# Negative-ion phospholipids of sciatic nerve from BKS db/+ mice on control diet

Sciatic nerves were taken from C57BLKS (BKS) mice carrying one copy of the db mutation, which inactivates the leptin receptor. The mice were kept on standard chow until 36 weeks of age as controls in a study of diet-induced neuropathy. Lipids were measured by reversed-phase LC-MS in negative ion mode, which covers phospholipid classes such as PE, PS, PI, PG, PA, cardiolipin and acetate adducts of PC.

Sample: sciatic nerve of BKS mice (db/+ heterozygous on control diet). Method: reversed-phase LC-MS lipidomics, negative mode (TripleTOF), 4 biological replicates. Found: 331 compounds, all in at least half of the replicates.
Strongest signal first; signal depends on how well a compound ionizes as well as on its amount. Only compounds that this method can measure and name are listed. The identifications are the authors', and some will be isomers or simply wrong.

PC 40:1; PS 36:1; PE 36:2; PS 36:2; PC 36:1; PE P-36:3; LPE 18:1; PE 36:1; PE P-38:5; PC 42:2; PE 42:1; PE P-34:2; PE P-38:4; PC 32:1; PE 36:3; PE P-40:4; PE 38:4; PE P-40:5; PC 41:1; PE 40:6; PC 38:1; PE 38:5; PE 40:1; PS 38:4; PC 30:0; PE P-40:6.
PC 42:0; PE 36:4; PE P-38:1; PE P-36:0; CL 78:9; PI 38:4; PC 34:2; PE 38:6; PS 40:1; PC 36:2; PE P-38:6; PC 32:0; PC 35:1; PC 34:0; PE 34:2; PA 39:1; PE P-36:4; CL 74:5; CL 74:1; PE 40:7; PG 36:0; PE 42:2; PC 38:6; PI 38:3; PS 42:5; PE 40:5.
PC 40:2; PA 36:1; PC 40:0; PE P-32:1; PE P-38:3; PE P-40:1; PC 36:4; CL 74:7; PC 36:3 or PS 40:2; PC 43:1; PC 39:1; PS 42:1; PC 44:1; PE P-38:2; CL 78:10; PA 39:0; LPE 18:0; PE 40:2; PS 35:1; PE P-40:2; PC 38:2; PE 38:1; CL 74:4; PE 41:1; PC 38:4; PC 32:2.
CL 82:11; PE P-42:4; PC 34:4 or PS 38:3; PC 38:3 or PS 42:2; PC 44:2; PS 38:1; PC 42:1; PC 33:1; PI 34:1; PC 40:8; LPE 16:0; PC 36:6 or PS 40:5; PE 43:1; PE 34:3; PE 38:3; PA 35:1; PE 36:0; PS 42:4 or PC 38:5; CL 70:5; PE 38:2; CL 76:1; PG 36:1; PE P-42:5; CL 78:3; PI 36:1; PE 40:4.
PI 36:4; PC 36:5 or PS 40:4; PC 34:3 or PS 38:2; LPE 22:6; PG 34:1; PC 41:2; CL 80:1; PA 38:2; PE 33:1; PS 34:1; PE 35:1; PA 38:4; LPE 20:4; PE P-36:1; PE P-34:3; PS 40:6; PE 44:1; PE 34:0; PE P-36:2; PC 37:0; PE 35:2; PC 42:3; PC 38:0; PS 38:5; PI 36:2; PE 36:5.
PS 36:3; CL 68:2; PC 44:4; PA 36:2; PI 38:5; PE 32:1; PI 38:6; PC 38:7; PA 40:4; CL 72:4; PC 44:3; PE P-34:1; PE P-38:0; PS 44:10; LPE 22:4; PA 38:3; PC 33:0; PG 38:6; PC 31:0; PC 40:6; CL 74:9; CL 74:3; PE P-42:6; PE P-33:1; PC 39:6; PA 40:5.
CL 72:2; PI 34:2; PC 30:1; PA 40:6; PC 37:1; PE 44:2; LPE 18:2; PC 44:5; PA 39:2; PE 42:3; LPE 16:1; CL 82:9; PC 33:2; PS 34:2; CL 78:4; PA 35:2; PG 36:2; PE 44:4; PC 35:0; PC 40:7; PS 42:8; PI 40:6; PE P-32:0; PI 40:4; PE 44:10; PI 36:3.
PS 40:7; PE 37:1; LPE 22:1; PC 37:2; PE 40:3; PE P-36:5; PC 43:2; PA 34:1; LPE 20:1; CL 78:0; PA 42:4; PC 43:0; PG 38:4; PA 38:1; PE 39:1; PC 35:2; PC 42:4; PC 40:4 or PS 44:3; PC 40:5; PI 32:1; PA 37:2; CL 80:9; PE 42:4; PE 35:4; PC 28:0; PA 42:7.
PE 44:3; PE 32:2; PE 37:0; LPE 22:5; PI 37:4; PE 37:5; PS 44:12; PG 38:5; PE 33:2; PS 39:4; PS 44:2 or PC 40:3; PE 37:4; PI 40:5; PC 46:4; PS 44:11; PG 36:3; CL 80:7; PC 39:0; PE P-42:1; PE 46:4; CL 78:13; PG 36:4; PE 35:0; PE 34:1; PG 32:0; CL 66:3.
CL 78:12; PE 30:1; CL 72:0; CL 68:3; PS 36:4; PE 39:6; PA 39:4; CL 76:5; CL 72:8; CL 76:3; CL 72:6; PA 44:1; PG 44:12; PI 39:4; PS 37:4; LPE 24:4; CL 66:2; CL 68:1; LPE 17:1; PS 38:6; PC 35:3; LPE 20:3; PS 35:2; LPE 24:1; LPE 24:0; PS 41:1.
CL 78:5; PC 37:4; CL 82:2; PC 35:4; PC 34:1; PG 33:1; CL 76:6; PE 39:8; PC 42:10; PC 42:5; CL 72:7; PC 44:6; PC 42:8; LPE 20:0; PG 40:7; PA 36:3; PA 20:2; PE 39:4; LPE 22:0; LPE 17:0; CL 76:8; CL 70:4; PG 33:0; PG 34:2; PI 40:7; PE P-44:4.
PG 38:3; PG 40:8; PC 46:2; PG 40:6; PE 30:0; PE P-33:0; PA 40:2; PE 32:0; PC 45:4; LPE 20:2; CL 70:2; LPE 18:3; PS 44:4; PE P-30:0; PA 38:5; PE 46:1; PA 34:2; PE 34:4; PI 40:8; PC 46:6; CL 74:2; PC 46:1; LPE 14:0; CL 78:2; LPE 22:2; PE 23:1.
PC 48:4; CL 76:2; PC 44:12; PC 42:7; PA 40:1; PG 42:10; PS 42:10; PA 37:4; PG 44:11; PA 40:7; PG 40:2; PA 33:2; PE 35:3; CL 72:9; PS 40:8; LPE 23:0; PA 42:1; PA 34:0; PC 45:1.

Ethanolamine plasmalogens (PE P-36:3, P-38:5, P-38:4, P-40:4) and PS 36:1 rank high, consistent with the myelin-rich Schwann cell membranes of peripheral nerve. Cardiolipins such as CL 78:9 reflect mitochondria. Triglyceride from epineurial fat does not ionize in this mode.